**A2ML1 – Alpha-2-macroglobulin-like protein 1, Homo sapiens**

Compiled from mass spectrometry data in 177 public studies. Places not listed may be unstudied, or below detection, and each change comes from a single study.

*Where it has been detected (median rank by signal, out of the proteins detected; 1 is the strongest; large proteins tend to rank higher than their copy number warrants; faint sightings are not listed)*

uterine fluid: rank 19 of 2400 (1 study)
vagina (microbial community with Homo sapiens): rank 10 of 520 (1 study)
organotypic epidermis: rank 51 of 6700 (1 study)
saliva (microbial community with Homo sapiens): rank 38 of 1100 (1 study)
N/TERT-1 keratinocytes: rank 110 of 6900 (1 study)
cervix: rank 34 of 460 (1 study)
esophagus: rank 88 of 2800 (6 studies, 18 to 650)
skin organoid epidermis: rank 160 of 7100 (1 study)
esophageal epithelium: rank 110 of 2500 (1 study)
sputum: rank 110 of 1800 (3 studies, 49 to 530)
saliva: rank 59 of 530 (16 studies, middle half 31 to 90)
epidermis: rank 100 of 1400 (6 studies, 54 to 1800)
epidermis of skin equivalent: rank 170 of 3700 (1 study)
upper respiratory tract swabs (Homo sapiens with Severe acute respiratory syndrome coronavirus 2): rank 120 of 1200 (1 study)
sweat: rank 100 of 920 (2 studies, 98 to 100)
buccal epithelial cells: rank 73 of 440 (1 study)
amnion: rank 200 of 2100 (1 study)
stratum corneum: rank 200 of 1800 (2 studies, 26 to 380)
tubulointerstitium: rank 180 of 1300 (1 study)
gingiva: rank 190 of 1400 (1 study)
intracranial artery: rank 110 of 420 (1 study)
alveoli: rank 210 of 1400 (1 study)
urothelial cells (Homo sapiens with BK polyomavirus): rank 490 of 7500 (1 study)
amniotic fluid cells: rank 240 of 1800 (3 studies, 180 to 270)
small airway: rank 300 of 2600 (1 study)
KM12L4a cells: rank 450 of 5600 (1 study)
urothelial cells: rank 540 of 7500 (1 study)
epithelium overlying fibroblastic foci: rank 360 of 2500 (1 study)
bronchial epithelial cells (Homo sapiens with Severe acute respiratory syndrome-related coronavirus): rank 530 of 5400 (1 study)
bronchial epithelial cells: rank 580 of 5500 (1 study)
skin epidermis: rank 120 of 240 (1 study)
gastric tumor stroma: rank 330 of 1500 (1 study)
naive B cells: rank 360 of 1800 (1 study)
anus: rank 440 of 2600 (1 study)
skin: rank 390 of 2000 (13 studies, middle half 260 to 1000)
feces: rank 220 of 610 (1 study)
gingival crevicular fluid: rank 270 of 880 (1 study)
bronchial epithelial cells (Homo sapiens with Severe acute respiratory syndrome coronavirus 2): rank 720 of 5400 (1 study)
gastric tumor tissue: rank 380 of 1500 (1 study)
KM12SM cells: rank 820 of 6700 (1 study)
inner limiting membrane: rank 260 of 670 (1 study)
gingival crevicular fluid (Homo sapiens with microbial community): rank 510 of 2500 (1 study)
urine: rank 360 of 1100 (11 studies, middle half 240 to 600)
KM12C cells: rank 990 of 6800 (1 study)
MCF10A cells: rank 970 of 6300 (3 studies, 380 to 4400)
honeycomb cyst airway: rank 730 of 3500 (1 study)
dermal interstitial fluid: rank 470 of 1300 (1 study)
NUGC-4 cells: rank 650 of 2300 (1 study)
epidermal keratinocytes: rank 760 of 2900 (3 studies, 650 to 1200)
luminal progenitor cells: rank 1100 of 5800 (1 study)
arterial media: rank 370 of 670 (1 study)
oral squamous cell carcinoma: rank 980 of 4600 (1 study)
fibroblastic foci: rank 790 of 2700 (1 study)
craniopharyngioma: rank 1200 of 5300 (1 study)
head and neck squamous cell carcinoma tumor: rank 1600 of 9200 (1 study)
CHP-212 cells: rank 780 of 1900 (1 study)
pancreatic stroma: rank 820 of 2000 (1 study)
tonsil: rank 1200 of 3600 (2 studies, 600 to 1700)
ocular surface: rank 810 of 1600 (1 study)
NUGC cells: rank 970 of 2200 (1 study)
B cells: rank 920 of 2000 (1 study)
tear fluid: rank 1200 of 3200 (2 studies, 650 to 1700)
skin dermal-epidermal junction: rank 640 of 920 (1 study)
melanoma: rank 1700 of 6100 (2 studies, 1500 to 1900)
aqueous humor: rank 840 of 1500 (2 studies, 570 to 1100)
blood serum: rank 800 of 1300 (1 study)
pancreatic duct-like organoids: rank 1500 of 4200 (1 study)
dental plaque (microbial community with Homo sapiens): rank 1200 of 2500 (1 study)
skeletal muscle fibers: rank 1300 of 2800 (2 studies, 960 to 1700)
kidney tubules: rank 1800 of 5000 (1 study)
transplanted colon organoids: rank 1800 of 4700 (1 study)
colon goblet cells: rank 2200 of 6800 (1 study)
type 1 skeletal muscle fibers: rank 1100 of 1900 (1 study)
breast tumor: rank 1500 of 3200 (2 studies, 820 to 2200)
bronchoalveolar lavage fluid: rank 1200 of 2000 (1 study)
granulosa cells: rank 2000 of 5200 (2 studies, 1100 to 2900)
lung tumor: rank 2400 of 6800 (2 studies, 2100 to 2700)
exocrine pancreas parenchyma: rank 1400 of 2500 (1 study)
Purkinje cells: rank 1700 of 3400 (1 study)
thoracic aorta: rank 2500 of 6800 (1 study)
thrombus: rank 1500 of 2300 (1 study)
glomerulus: rank 1500 of 2300 (2 studies, 360 to 2600)
left ventricle myocardium: rank 1700 of 2800 (1 study)
tumor interstitial fluid: rank 1500 of 2200 (1 study)
cultured cancer cells: rank 2900 of 8300 (1 study)
keratinocytes: rank 2000 of 4000 (3 studies, 1600 to 2100)
mammary epithelial and breast cancer cell lines: rank 2100 of 4300 (1 study)
soleus muscle: rank 1900 of 3600 (1 study)
breast: rank 1700 of 2600 (1 study)
KM12 cells: rank 2800 of 5500 (2 studies, 1500 to 4100)
colon organoids: rank 3600 of 7500 (1 study)
nasal epithelium ALI culture (Homo sapiens with Severe acute respiratory syndrome coronavirus 2): rank 2800 of 4300 (1 study)
nasal epithelium ALI culture: rank 2800 of 4300 (1 study)
iPSC-derived astrocytes (Homo sapiens with JC polyomavirus): rank 4300 of 7600 (1 study)
sperm: rank 3700 of 5600 (2 studies, 1600 to 5700)
T-REx-293 cells: rank 3600 of 5200 (1 study)
pancreas: rank 4000 of 6400 (2 studies, 3800 to 4300)
SW620 cells: rank 4200 of 6800 (1 study)
gastric cancer cell lines: rank 4500 of 7500 (1 study)
municipal wastewater influent (microbial community with Homo sapiens): rank 5000 of 9000 (1 study)
metastatic pancreatic ductal adenocarcinoma tumor: rank 4800 of 7000 (1 study)

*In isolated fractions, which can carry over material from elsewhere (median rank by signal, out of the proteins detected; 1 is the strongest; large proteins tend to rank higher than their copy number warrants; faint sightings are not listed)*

salivary pellicle, pellicle: rank 20 of 450 (1 study)
skin, amyloid fibril extract: rank 58 of 1900 (1 study)
KM12L4a cells, culture medium: rank 120 of 2700 (1 study)
saliva, extracellular vesicles: rank 82 of 660 (3 studies, 47 to 120)
colorectal cancer organoids, culture medium: rank 200 of 3700 (1 study)
H1650 cells, culture medium: rank 92 of 730 (1 study)
amniotic fluid, depleted of abundant proteins (Homo sapiens with Human cytomegalovirus): rank 110 of 960 (1 study)
N/TERT keratinocytes, cell surface: rank 220 of 2800 (1 study)
keratinocytes, culture medium: rank 190 of 1600 (1 study)
salivary pellicle, 3-min pellicle: rank 100 of 440 (1 study)
MCF-12F cells, mitochondria: rank 320 of 2100 (1 study)
bronchial epithelial cells, mucus: rank 570 of 4000 (1 study)
nasal epithelial cells, mucus: rank 820 of 4000 (1 study)
T47D cells, mitochondria: rank 600 of 2100 (1 study)
MDA-MB-231 cells, mitochondria: rank 610 of 2100 (1 study)
MCF7 cells, extracellular vesicles: rank 750 of 2600 (1 study)
HBEC34-KT cells, culture medium: rank 1300 of 5000 (1 study)

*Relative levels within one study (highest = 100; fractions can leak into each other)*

HCC70 cells 100, SK-BR-3 cells 29, HCC1937 cells 21, HCC1569 cells 14, down to LCC2 cells 12
SUM149PT cells 100, HCC1143 cells 30, BT-20 cells 22, HCC1419 cells 13, down to MCF7 cells 9
NUGC cells 100

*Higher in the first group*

about 31-33 weeks vs about 20 weeks of gestation, in albumin-depleted amniotic fluid from pregnant women: 1.8x (n=7)
term vs second trimester gestation, in extracellular vesicles isolated from human amniotic fluid: 2.8x (n=6)
HIV-1 and SARS-CoV-2 co-infection vs mock, in primary human brain astrocytes cultured from healthy cortical tissue: 1.6x (n=3)
SARS-CoV-2 infection (24 h) vs mock, in human Calu-3 cells: 2x (n=3)
replicative senescent vs proliferative, both ATP-supplemented, in NP-40-insoluble fraction of human IMR90 lung fibroblasts: 3.6x (n=4)
hydrogen peroxide (2 h, lysed 24 h later) vs untreated, in proliferative early-passage human IMR90 lung fibroblasts: 1.8x (n=3)
lesional vs non-lesional skin of psoriasis patients, in laser-microdissected inner epidermis (excluding stratum corneum) of human skin biopsies: 2.2x (n=8)
lesional psoriasis skin vs healthy control skin, in laser-microdissected inner epidermis (excluding stratum corneum) of human skin biopsies: 2.5x (n=8)
squamous cell carcinoma vs adenocarcinoma, in early-stage non-small cell lung cancer tumours: 3.7x (n=32)
500 nM brequinar (7 days) vs DMSO, in human PaTu-8902 pancreatic cancer cells: 2.9x (n=3)
5 uM brequinar (7 days) vs DMSO, in human PaTu-8902 pancreatic cancer cells: 3.6x (n=3)
1 month after non-surgical periodontal treatment vs before treatment, in saliva of adults with stage III grade C periodontitis: 1.7x (n=10)
6 months after non-surgical periodontal treatment vs before treatment, in saliva of adults with stage III grade C periodontitis: 2.1x (n=10)
7 days after wounding vs 1 day after wounding, in full-thickness skin biopsies from leg wounds of healthy older adults: 1.4x (n=14)
abrocitinib 4 weeks vs before treatment, lesional skin, in skin tape strips from adults with moderate-to-severe atopic dermatitis, abrocitinib arm: 2.5x (n=11)
hypoxia vs normoxia, both at pH 7.4, in human SW1222 colorectal cancer cells: 2x (n=3)

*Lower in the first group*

22Rv1 prostate cancer cells vs benign RWPE-1 cells, both in MEM, in human 22Rv1 prostate cancer cells vs human RWPE-1 benign prostate epithelial cells: quantified only in RWPE-1 MEM (n=3)
active eosinophilic esophagitis vs controls without active disease, in esophageal biopsies from people: 5.4x (n=15)
Barrett's esophagus vs normal esophagus, in esophageal biopsies from humans: 2.2x (n=5)
eosinophilic esophagitis vs healthy control, in esophageal epithelial biopsies from adults: 3x (n=10)
LNCaP prostate cancer cells vs benign RWPE-1 cells, both in MEM, in human LNCaP prostate cancer cells vs human RWPE-1 benign prostate epithelial cells: quantified only in RWPE-1 MEM (n=3)
PC3 prostate cancer cells vs benign RWPE-1 cells, both in MEM, in human PC3 prostate cancer cells vs human RWPE-1 benign prostate epithelial cells: quantified only in RWPE-1 MEM (n=3)

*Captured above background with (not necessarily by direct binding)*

FICD-FLAG pull-down vs untagged FICD control, in anti-FLAG pull-downs from human HEK293T cells co-expressing FICD and PLD3: 2.1x (n=3)

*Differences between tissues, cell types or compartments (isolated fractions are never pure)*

late vs early endosomes, infected without amphotericin B, in Homo sapiens A549 cells: 1.7x higher (n=3)
adipocyte-fraction EVs vs stromal vascular fraction EVs, in Homo sapiens extracellular vesicles: 3.8x lower (n=11)
amniotic mesenchymal stem cell medium vs amniotic epithelial cell medium, in Homo sapiens culture medium: quantified only in hAEC medium (n=3)
immune-enriched vs tumor-enriched cellular neighborhood, in archival FFPE triple-negative breast cancer tissue, laser-microdissected cellular neighborhoods: 3.2x higher (n=4)
fibroblastic foci vs IPF alveoli, in laser-capture microdissected formalin-fixed lung tissue from humans: 2.8x lower (n=12)